Title: Felis catus MIX23 – Protein MIX23

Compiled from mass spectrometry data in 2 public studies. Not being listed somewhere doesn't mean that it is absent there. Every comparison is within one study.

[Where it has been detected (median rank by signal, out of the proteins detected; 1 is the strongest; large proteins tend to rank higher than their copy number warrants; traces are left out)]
• oocytes: no. 1200 of 3200 (1 study)
• renal cortex: no. 1100 of 2600 (1 study)
• renal medulla: no. 1700 of 2400 (1 study)